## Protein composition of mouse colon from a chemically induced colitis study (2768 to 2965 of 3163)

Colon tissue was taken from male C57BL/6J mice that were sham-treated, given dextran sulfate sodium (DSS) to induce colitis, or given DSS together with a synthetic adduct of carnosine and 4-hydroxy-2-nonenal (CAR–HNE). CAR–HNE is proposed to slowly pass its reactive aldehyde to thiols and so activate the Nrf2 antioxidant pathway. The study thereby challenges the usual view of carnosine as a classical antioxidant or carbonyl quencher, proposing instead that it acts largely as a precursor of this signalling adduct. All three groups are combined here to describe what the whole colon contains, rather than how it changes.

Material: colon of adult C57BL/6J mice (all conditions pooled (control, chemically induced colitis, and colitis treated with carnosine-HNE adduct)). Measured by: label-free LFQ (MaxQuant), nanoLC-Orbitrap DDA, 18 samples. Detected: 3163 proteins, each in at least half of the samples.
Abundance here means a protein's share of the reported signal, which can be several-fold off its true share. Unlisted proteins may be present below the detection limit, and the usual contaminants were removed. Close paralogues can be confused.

| rank | gene | protein name | share (ppm) | detected in |
| --- | --- | --- | --- | --- |
| 2768 | Ahnak2 | AHNAK nucleoprotein 2 | 7.4 | 12/18 |
| 2769 | Plbd2 | Putative phospholipase B-like 2 | 7.4 | 9/18 |
| 2770 | Agpat4 | 1-acyl-sn-glycerol-3-phosphate acyltransferase delta | 7.4 | 12/18 |
| 2771 | Bag1 | BAG family molecular chaperone regulator 1 | 7.4 | 11/18 |
| 2772 | Vrk1 | Serine/threonine-protein kinase VRK1 | 7.3 | 9/18 |
| 2773 | Pml | Protein PML | 7.2 | 12/18 |
| 2774 | Tsr1 | Pre-rRNA-processing protein TSR1 homolog | 7.2 | 11/18 |
| 2775 | Aoc1 | Diamine oxidase [copper-containing] | 7.2 | 10/18 |
| 2776 | Cog4 | Conserved oligomeric Golgi complex subunit 4 | 7.2 | 12/18 |
| 2777 | Slc44a2 | Choline transporter-like protein 2 | 7.2 | 15/18 |
| 2778 | Nxf1 | Nuclear RNA export factor 1 | 7.2 | 14/18 |
| 2779 | Odr4 | Protein odr-4 homolog | 7.2 | 14/18 |
| 2780 | Gpld1 | Phosphatidylinositol-glycan-specific phospholipase D | 7.2 | 10/18 |
| 2781 | Mprip | Myosin phosphatase Rho-interacting protein | 7.2 | 12/18 |
| 2782 | Wbp2 | WW domain-binding protein 2 | 7.2 | 16/18 |
| 2783 | Tra2a | Transformer-2 protein homolog alpha | 7.2 | 12/18 |
| 2784 | Nelfb | Negative elongation factor B | 7.1 | 12/18 |
| 2785 | Galnt10 | Polypeptide N-acetylgalactosaminyltransferase 10 | 7.1 | 13/18 |
| 2786 | Tram1 | Translocating chain-associated membrane protein 1 | 7.1 | 12/18 |
| 2787 | Sap18 | Histone deacetylase complex subunit SAP18 | 7.1 | 16/18 |
| 2788 | Hook1 | Protein Hook homolog 1 | 7.1 | 13/18 |
| 2789 | Stx8 | Syntaxin-8 | 7.1 | 17/18 |
| 2790 | Mustn1 | Musculoskeletal embryonic nuclear protein 1 | 7.1 | 14/18 |
| 2791 | Igkv4-57 | Immunoglobulin kappa variable 4-57 | 7 | 9/18 |
| 2792 | Exoc8 | Exocyst complex component 8 | 7 | 12/18 |
| 2793 | Trappc6b | Trafficking protein particle complex subunit 6B | 7 | 17/18 |
| 2794 | Colgalt1 | Procollagen galactosyltransferase 1 | 7 | 14/18 |
| 2795 | Pak4 | Serine/threonine-protein kinase PAK 4 | 7 | 15/18 |
| 2796 | Pigk | GPI-anchor transamidase | 7 | 15/18 |
| 2797 | Ccdc22 | Coiled-coil domain-containing protein 22 | 7 | 14/18 |
| 2798 | Poglut1 | Protein O-glucosyltransferase 1 | 7 | 13/18 |
| 2799 | Oxsm | 3-oxoacyl-[acyl-carrier-protein] synthase, mitochondrial | 7 | 13/18 |
| 2800 | Fut4 | Alpha-(1,3)-fucosyltransferase 4 | 7 | 13/18 |
| 2801 | Mrpl37 | Large ribosomal subunit protein mL37 | 6.9 | 11/18 |
| 2802 | Pycr1 | Pyrroline-5-carboxylate reductase 1, mitochondrial | 6.9 | 12/18 |
| 2803 | Myl4 | Myosin light chain 4 | 6.9 | 12/18 |
| 2804 | Lrpap1 | Alpha-2-macroglobulin receptor-associated protein | 6.9 | 18/18 |
| 2805 | Dock2 | Dedicator of cytokinesis protein 2 | 6.9 | 14/18 |
| 2806 | Cox15 | Heme A synthase COX15 | 6.9 | 14/18 |
| 2807 | Smarca4 | SWI/SNF-related matrix-associated actin-dependent regulator of chromatin subfamily A member 4 | 6.9 | 13/18 |
| 2808 | Mrpl46 | Large ribosomal subunit protein mL46 | 6.9 | 14/18 |
| 2809 | Mrpl22 | Large ribosomal subunit protein uL22m | 6.9 | 15/18 |
| 2810 | Mrpl9 | Large ribosomal subunit protein bL9m | 6.9 | 14/18 |
| 2811 | Pip4k2a/Pip4k2b | Phosphatidylinositol 5-phosphate 4-kinase type-2 alpha | 6.9 | 18/18 |
| 2812 | Crmp1 | Dihydropyrimidinase-related protein 1 | 6.9 | 11/18 |
| 2813 | Muc17 | Mucin 17, cell surface associated | 6.9 | 12/18 |
| 2814 | Nat10 | RNA cytidine acetyltransferase | 6.9 | 14/18 |
| 2815 | Mia2 | MIA SH3 domain ER export factor 2 | 6.8 | 13/18 |
| 2816 | Macrod1 | ADP-ribose glycohydrolase MACROD1 | 6.8 | 13/18 |
| 2817 | Alg2 | Alpha-1,3/1,6-mannosyltransferase ALG2 | 6.8 | 9/18 |
| 2818 | Aqr | RNA helicase aquarius | 6.8 | 11/18 |
| 2819 | Bcas1 | Breast carcinoma-amplified sequence 1 homolog | 6.8 | 16/18 |
| 2820 | Acox3 | Peroxisomal acyl-coenzyme A oxidase 3 | 6.8 | 14/18 |
| 2821 | Creg1 | Protein CREG1 | 6.8 | 17/18 |
| 2822 | Gsta3 | Glutathione S-transferase A3 | 6.8 | 17/18 |
| 2823 | Tfam | Transcription factor A, mitochondrial | 6.8 | 10/18 |
| 2824 | Fkbp10 | Peptidyl-prolyl cis-trans isomerase FKBP10 | 6.8 | 14/18 |
| 2825 | Praf2 | PRA1 family protein 2 | 6.8 | 17/18 |
| 2826 | Eny2 | Transcription and mRNA export factor ENY2 | 6.8 | 16/18 |
| 2827 | Pbdc1 | Protein PBDC1 | 6.7 | 15/18 |
| 2828 | Dbn1 | Drebrin | 6.7 | 10/18 |
| 2829 | Rraga/Rragb | Ras-related GTP-binding protein A | 6.7 | 11/18 |
| 2830 | Fam114a2 | Protein FAM114A2 | 6.7 | 12/18 |
| 2831 | Lactb | Serine beta-lactamase-like protein LACTB, mitochondrial | 6.7 | 13/18 |
| 2832 | Pkn1 | Serine/threonine-protein kinase N1 | 6.7 | 13/18 |
| 2833 | Mrpl51 | Large ribosomal subunit protein mL51 | 6.6 | 16/18 |
| 2834 | Eif2ak2 | Interferon-induced, double-stranded RNA-activated protein kinase | 6.6 | 14/18 |
| 2835 | Pls3 | Plastin-3 | 6.6 | 12/18 |
| 2836 | Bag2 | BAG family molecular chaperone regulator 2 | 6.6 | 12/18 |
| 2837 | Ptk2 | Focal adhesion kinase 1 | 6.6 | 14/18 |
| 2838 | Chmp5 | Charged multivesicular body protein 5 | 6.6 | 15/18 |
| 2839 | Tor3a | Torsin-3A | 6.6 | 11/18 |
| 2840 | Prkab1 | 5'-AMP-activated protein kinase subunit beta-1 | 6.6 | 10/18 |
| 2841 | Stk16 | Serine/threonine-protein kinase 16 | 6.6 | 11/18 |
| 2842 | Naa25 | N-alpha-acetyltransferase 25, NatB auxiliary subunit | 6.6 | 12/18 |
| 2843 | Acot13 | Acyl-coenzyme A thioesterase 13 | 6.6 | 12/18 |
| 2844 | Trappc5 | Trafficking protein particle complex subunit 5 | 6.6 | 18/18 |
| 2845 | Gbp3 | Guanylate-binding protein 3 | 6.6 | 13/18 |
| 2846 | Agpat2 | 1-acyl-sn-glycerol-3-phosphate acyltransferase beta | 6.5 | 11/18 |
| 2847 | Fam136a | Protein FAM136A | 6.5 | 12/18 |
| 2848 | Dtd2 | D-aminoacyl-tRNA deacylase 2 | 6.5 | 15/18 |
| 2849 | Osbpl2 | Oxysterol-binding protein-related protein 2 | 6.5 | 13/18 |
| 2850 | Zc3h15 | Zinc finger CCCH domain-containing protein 15 | 6.5 | 15/18 |
| 2851 | C1qc | Complement C1q subcomponent subunit C | 6.5 | 9/18 |
| 2852 | Atxn10 | Ataxin-10 | 6.5 | 14/18 |
| 2853 | Ddx18 | ATP-dependent RNA helicase DDX18 | 6.5 | 10/18 |
| 2854 | Dnmt1 | DNA (cytosine-5)-methyltransferase 1 | 6.5 | 13/18 |
| 2855 | Flad1 | FAD synthase | 6.5 | 14/18 |
| 2856 | Polr2c | DNA-directed RNA polymerase II subunit RPB3 | 6.5 | 10/18 |
| 2857 | Usp47 | Ubiquitin carboxyl-terminal hydrolase 47 | 6.5 | 10/18 |
| 2858 | Akap9 | A-kinase anchor protein 9 | 6.5 | 12/18 |
| 2859 | C1qa | Complement C1q subcomponent subunit A | 6.5 | 15/18 |
| 2860 | Grk6/Grk5 | G protein-coupled receptor kinase 6 | 6.5 | 14/18 |
| 2861 | Ubp1 | Upstream-binding protein 1 | 6.4 | 13/18 |
| 2862 | Parp9 | Protein mono-ADP-ribosyltransferase PARP9 | 6.4 | 12/18 |
| 2863 | Pnn | Pinin | 6.4 | 11/18 |
| 2864 | Ppfibp1 | Liprin-beta-1 | 6.4 | 10/18 |
| 2865 | Itga9 | Integrin alpha-9 | 6.4 | 14/18 |
| 2866 | Ppp2r5e | Serine/threonine-protein phosphatase 2A 56 kDa regulatory subunit epsilon isoform | 6.4 | 13/18 |
| 2867 | Mrrf | Ribosome-recycling factor, mitochondrial | 6.3 | 12/18 |
| 2868 | Herc4 | Probable E3 ubiquitin-protein ligase HERC4 | 6.3 | 10/18 |
| 2869 | Pecr | Peroxisomal trans-2-enoyl-CoA reductase | 6.3 | 15/18 |
| 2870 | Dym | Dymeclin | 6.3 | 13/18 |
| 2871 | Gpr108 | Protein GPR108 | 6.3 | 11/18 |
| 2872 | Rab32 | Ras-related protein Rab-32 | 6.3 | 17/18 |
| 2873 | Msmo1 | Methylsterol monooxygenase 1 | 6.3 | 13/18 |
| 2874 | P18524 | Ig heavy chain V region RF | 6.3 | 12/18 |
| 2875 | Reg3b | Regenerating islet-derived protein 3-beta | 6.3 | 12/18 |
| 2876 | Ptpmt1 | Phosphatidylglycerophosphatase and protein-tyrosine phosphatase 1 | 6.3 | 15/18 |
| 2877 | Dnajc9 | DnaJ homolog subfamily C member 9 | 6.3 | 10/18 |
| 2878 | Abcf3 | ATP-binding cassette sub-family F member 3 | 6.2 | 13/18 |
| 2879 | Tnpo2 | Transportin-2 | 6.2 | 14/18 |
| 2880 | Setd7 | Histone-lysine N-methyltransferase SETD7 | 6.2 | 14/18 |
| 2881 | Mrpl17 | Large ribosomal subunit protein bL17m | 6.2 | 15/18 |
| 2882 | Ldlr | Low-density lipoprotein receptor | 6.2 | 10/18 |
| 2883 | Ano6 | Anoctamin-6 | 6.2 | 12/18 |
| 2884 | Gatd1 | Glutamine amidotransferase-like class 1 domain-containing protein 1 | 6.2 | 13/18 |
| 2885 | Hectd4 | HECT domain E3 ubiquitin protein ligase 4 | 6.2 | 13/18 |
| 2886 | Trabd | TraB domain-containing protein | 6.1 | 13/18 |
| 2887 | Tbc1d8b | TBC1 domain family member 8B | 6.1 | 14/18 |
| 2888 | Luc7l3 | Luc7-like protein 3 | 6.1 | 18/18 |
| 2889 | Nxn | Nucleoredoxin | 6.1 | 17/18 |
| 2890 | Snx4 | Sorting nexin-4 | 6.1 | 11/18 |
| 2891 | Mrpl44 | Large ribosomal subunit protein mL44 | 6.1 | 13/18 |
| 2892 | Dtx3l | E3 ubiquitin-protein ligase DTX3L | 6.1 | 13/18 |
| 2893 | H2-D1 | H-2 class I histocompatibility antigen, D-D alpha chain | 6.1 | 13/18 |
| 2894 | Ehbp1l1 | EH domain-binding protein 1-like protein 1 | 6.1 | 13/18 |
| 2895 | Fdx1 | Adrenodoxin, mitochondrial | 6.1 | 13/18 |
| 2896 | Cog8 | Conserved oligomeric Golgi complex subunit 8 | 6.1 | 11/18 |
| 2897 | Sarnp | SAP domain-containing ribonucleoprotein | 6.1 | 15/18 |
| 2898 | Pfdn6 | Prefoldin subunit 6 | 6 | 11/18 |
| 2899 | Nudcd2 | NudC domain-containing protein 2 | 6 | 18/18 |
| 2900 | Tomm22 | Mitochondrial import receptor subunit TOM22 homolog | 6 | 11/18 |
| 2901 | Lipe | Hormone-sensitive lipase | 6 | 13/18 |
| 2902 | Tbrg4 | FAST kinase domain-containing protein 4 | 6 | 9/18 |
| 2903 | Arhgef2 | Rho guanine nucleotide exchange factor 2 | 5.9 | 14/18 |
| 2904 | Wdr82 | WD repeat-containing protein 82 | 5.9 | 12/18 |
| 2905 | Ogt | UDP-N-acetylglucosamine--peptide N-acetylglucosaminyltransferase 110 kDa subunit | 5.9 | 12/18 |
| 2906 | Zzef1 | Zinc finger ZZ-type and EF-hand domain-containing protein 1 | 5.9 | 13/18 |
| 2907 | Rmdn3 | Regulator of microtubule dynamics protein 3 | 5.9 | 14/18 |
| 2908 | Cyp2d22 | Cytochrome P450 | 5.9 | 13/18 |
| 2909 | Clps | Colipase | 5.8 | 9/18 |
| 2910 | Acad12 | Acyl-Coenzyme A dehydrogenase family, member 12 | 5.8 | 14/18 |
| 2911 | Dpy30 | Protein dpy-30 homolog | 5.8 | 12/18 |
| 2912 | Psmg1 | Proteasome assembly chaperone 1 | 5.8 | 15/18 |
| 2913 | Stub1 | E3 ubiquitin-protein ligase CHIP | 5.7 | 10/18 |
| 2914 | Dnajb1 | DnaJ homolog subfamily B member 1 | 5.7 | 14/18 |
| 2915 | Aarsd1 | Alanyl-tRNA editing protein Aarsd1 | 5.7 | 11/18 |
| 2916 | Mgat1 | Alpha-1,3-mannosyl-glycoprotein 2-beta-N-acetylglucosaminyltransferase | 5.7 | 15/18 |
| 2917 | Gk | Glycerol kinase | 5.7 | 10/18 |
| 2918 | Fadd | FAS-associated death domain protein | 5.6 | 14/18 |
| 2919 | Man1a1 | Mannosyl-oligosaccharide 1,2-alpha-mannosidase IA | 5.6 | 14/18 |
| 2920 | Coa6 | Cytochrome c oxidase assembly factor 6 homolog | 5.6 | 14/18 |
| 2921 | Parp4 | Protein mono-ADP-ribosyltransferase PARP4 | 5.6 | 12/18 |
| 2922 | Hectd1 | E3 ubiquitin-protein ligase HECTD1 | 5.6 | 12/18 |
| 2923 | Neu1 | Sialidase-1 | 5.6 | 13/18 |
| 2924 | Bin2 | Bridging integrator 2 | 5.6 | 11/18 |
| 2925 | Efemp2 | EGF-containing fibulin-like extracellular matrix protein 2 | 5.6 | 10/18 |
| 2926 | Ubxn6 | UBX domain-containing protein 6 | 5.6 | 12/18 |
| 2927 | Snrpc | U1 small nuclear ribonucleoprotein C | 5.5 | 9/18 |
| 2928 | Cfd | Complement factor D | 5.5 | 12/18 |
| 2929 | Cstf2 | Cleavage stimulation factor subunit 2 | 5.5 | 15/18 |
| 2930 | Ddx42 | ATP-dependent RNA helicase DDX42 | 5.5 | 9/18 |
| 2931 | Mrps21 | Small ribosomal subunit protein bS21m | 5.5 | 13/18 |
| 2932 | Kiaa2013 | Uncharacterized protein KIAA2013 | 5.5 | 11/18 |
| 2933 | S100a14 | Protein S100-A14 | 5.5 | 10/18 |
| 2934 | Cd74 | H-2 class II histocompatibility antigen gamma chain | 5.5 | 10/18 |
| 2935 | Stard5 | StAR-related lipid transfer protein 5 | 5.5 | 12/18 |
| 2936 | Ciao1 | Probable cytosolic iron-sulfur protein assembly protein CIAO1 | 5.5 | 11/18 |
| 2937 | Pafah2 | Platelet-activating factor acetylhydrolase 2, cytoplasmic | 5.4 | 11/18 |
| 2938 | Zw10 | Centromere/kinetochore protein zw10 homolog | 5.4 | 10/18 |
| 2939 | Aldh3b1 | Aldehyde dehydrogenase family 3 member B1 | 5.4 | 17/18 |
| 2940 | Scly | Selenocysteine lyase | 5.4 | 12/18 |
| 2941 | Prpf4 | U4/U6 small nuclear ribonucleoprotein Prp4 | 5.4 | 11/18 |
| 2942 | Tbc1d23 | TBC1 domain family member 23 | 5.4 | 13/18 |
| 2943 | Trip12 | E3 ubiquitin-protein ligase TRIP12 | 5.4 | 16/18 |
| 2944 | Luzp1 | Leucine zipper protein 1 | 5.4 | 13/18 |
| 2945 | Ublcp1 | Ubiquitin-like domain-containing CTD phosphatase 1 | 5.4 | 11/18 |
| 2946 | Hk3 | Hexokinase-3 | 5.4 | 13/18 |
| 2947 | Irag1 | Inositol 1,4,5-triphosphate receptor associated 1 | 5.4 | 10/18 |
| 2948 | Taco1 | Translational activator of cytochrome c oxidase 1 | 5.4 | 10/18 |
| 2949 | Elp1 | Elongator complex protein 1 | 5.3 | 11/18 |
| 2950 | Srrm1 | Serine/arginine repetitive matrix protein 1 | 5.3 | 11/18 |
| 2951 | Rab3a | Ras-related protein Rab-3A | 5.3 | 11/18 |
| 2952 | Kdelr1 | ER lumen protein-retaining receptor 1 | 5.3 | 9/18 |
| 2953 | Ecm1 | Extracellular matrix protein 1 | 5.3 | 18/18 |
| 2954 | Strn3 | Striatin-3 | 5.3 | 13/18 |
| 2955 | Calb2 | Calretinin | 5.3 | 10/18 |
| 2956 | Rufy1 | RUN and FYVE domain-containing protein 1 | 5.3 | 12/18 |
| 2957 | Dnajc5 | DnaJ homolog subfamily C member 5 | 5.2 | 9/18 |
| 2958 | Cox20 | Cytochrome c oxidase assembly protein COX20, mitochondrial | 5.2 | 9/18 |
| 2959 | Abraxas2 | BRISC complex subunit Abraxas 2 | 5.2 | 13/18 |
| 2960 | Smad4 | Mothers against decapentaplegic homolog 4 | 5.2 | 17/18 |
| 2961 | Stk38l | Serine/threonine-protein kinase 38-like | 5.2 | 11/18 |
| 2962 | Mrpl21 | Large ribosomal subunit protein bL21m | 5.2 | 12/18 |
| 2963 | Hsdl2 | Hydroxysteroid dehydrogenase-like protein 2 | 5.2 | 10/18 |
| 2964 | Tor1b | Torsin-1B | 5.1 | 14/18 |
| 2965 | Cpne2 | Copine-2 | 5.1 | 9/18 |